Title: Mus musculus Selenoprotein N (Selenon)

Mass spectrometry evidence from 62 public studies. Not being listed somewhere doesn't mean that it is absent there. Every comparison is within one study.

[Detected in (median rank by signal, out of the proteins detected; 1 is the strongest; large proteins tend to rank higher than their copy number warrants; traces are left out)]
fetal liver HSPCs  rank 1500 of 3300 (1 study)
cardiac outflow tract  rank 2100 of 6200 (1 study)
muscle stem cells  rank 2600 of 6900 (1 study)
MIN6 cells  rank 2900 of 8300 (1 study)
embryo head  rank 2800 of 7400 (1 study)
astrocytes  rank 2700 of 6800 (2 studies, 1700 to 3600)
C2C12 cells  rank 3000 of 7200 (1 study)
podocytes  rank 3100 of 7400 (1 study)
cortical astrocytes  rank 3000 of 6500 (1 study)
calvarial osteoblasts  rank 2600 of 4800 (1 study)
blood myeloid cells  rank 3100 of 6000 (1 study)
nucleus pulposus  rank 2700 of 4300 (1 study)
kidney glomerulus  rank 3900 of 8800 (1 study)
fibroblasts  rank 3800 of 7900 (1 study)
primary neurons  rank 4100 of 9200 (1 study)
retinal progenitor cells  rank 3000 of 4700 (1 study)
liver-recruited macrophages  rank 3000 of 4600 (1 study)
spinal cord stem cell cultures  rank 3100 of 4900 (1 study)
embryonic cerebral cortex  rank 3500 of 6200 (2 studies, 2800 to 4300)
bone marrow-derived macrophages  rank 3600 of 6200 (2 studies, 3500 to 3700)
embryonic fibroblasts  rank 3700 of 6600 (8 studies, middle half 3100 to 4400)
sciatic nerve  rank 3900 of 7100 (2 studies, 3600 to 4200)
kidney  rank 4100 of 7500 (2 studies, 3800 to 4400)
IMG microglial cells  rank 4400 of 8100 (1 study)
thoracic aorta  rank 4300 of 7900 (1 study)
skin fibroblasts  rank 3600 of 5400 (1 study)
epididymal white adipose tissue  rank 4300 of 6700 (2 studies, 4200 to 4300)
ovary  rank 4600 of 7900 (1 study)
anterior presomitic mesoderm  rank 4600 of 7500 (1 study)
visceral adipose tissue  rank 5200 of 8700 (1 study)
CD8+ T cells  rank 5000 of 7700 (1 study)
somites  rank 4900 of 7500 (1 study)
posterior presomitic mesoderm  rank 4900 of 7400 (1 study)
retina  rank 5100 of 7500 (2 studies, 5000 to 5100)
subcutaneous adipose tissue  rank 5500 of 8700 (1 study)
forebrain  rank 5100 of 7600 (1 study)
gonadal white adipocytes  rank 5200 of 7600 (1 study)
lung  rank 5700 of 9100 (3 studies, 2900 to 6400)
glomeruli  rank 6100 of 9700 (1 study)

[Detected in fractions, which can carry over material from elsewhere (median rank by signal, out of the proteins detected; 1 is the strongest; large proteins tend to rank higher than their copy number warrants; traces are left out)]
bone marrow, membranes  rank 2400 of 8900 (1 study)

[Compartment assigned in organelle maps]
endoplasmic reticulum  cortical neurons, primary neurons

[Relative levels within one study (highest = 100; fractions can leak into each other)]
fractions of neural stem cells: nucleus 100, whole 73, cytosol 24

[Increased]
mouse CD8 T cells activated and expanded in culture for 8 days; SGC-0946 vs DMSO: 2.4× (n=4)
cultured NG2-positive pericytes from mouse skin; siRNA knockdown vs negative control siRNA: 5.3× (n=3)
right ventricle of mice; Pkp2 conditional knockout vs control: 1.5× (n=5)

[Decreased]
mouse embryonic fibroblasts and early iPSC colonies during reprogramming with Yamanaka factors; day 3 vs day 0 of reprogramming, wild-type: 1.9× (n=3)
mouse embryonic fibroblasts and early iPSC colonies during reprogramming with Yamanaka factors; day 3 vs day 0 of reprogramming, CYLD-deficient: 2× (n=3)
kidney of C57BL/6J mice; 4 weeks vs 1 week of age: 4.2× (n=10)
paw skin (dermis and epidermis) of C57BL/6J mice; 14-week-old vs 4-week-old females: 1.6× (n=4)
secretome of primary mouse neurons in culture; iRhom1 knockout vs wild type: 1.5× (n=6)
spleen of C57BL/6J mice; 4 weeks vs 1 week of age: 2.2× (n=10)

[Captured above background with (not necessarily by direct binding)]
TurboID streptavidin pull-downs from mouse embryonic fibroblast cells; TurboID pull-down vs general negative control: 2.6× (n=5)

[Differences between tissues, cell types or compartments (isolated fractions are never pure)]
Mus musculus; brain capillary fraction vs whole brain lysate: 4.3× higher (n=4)
mouse neural stem cells; nucleus vs cytosol: 3.9× higher (n=4)

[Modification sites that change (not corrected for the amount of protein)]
S13 phosphorylation (D3Z2R5): mouse 3T3-L1 adipocytes differentiated in culture; dexamethasone vs untreated, both insulin-stimulated: 1.7× lower (n=4)
S13 phosphorylation (D3Z2R5): mouse 3T3-L1 adipocytes differentiated in culture; TNF vs untreated, both insulin-stimulated: 1.6× higher (n=4)
S13 phosphorylation (D3Z2R5): mouse 3T3-L1 adipocytes differentiated in culture; dexamethasone vs untreated, both unstimulated: 1.9× lower (n=4)
S13 phosphorylation (D3Z2R5): ULK1/ULK2 double knockout mouse embryonic fibroblasts; HBSS starvation (1 h) vs fed DMEM, in ULK1-re-expressing cells: 1.6× higher (n=5)
S13 phosphorylation (D3Z2R5): quiescent primary lung fibroblasts from mice, grown to confluence in culture; 32 °C vs 37 °C, both in 350 mOsm/l medium: 1.7× higher (n=2)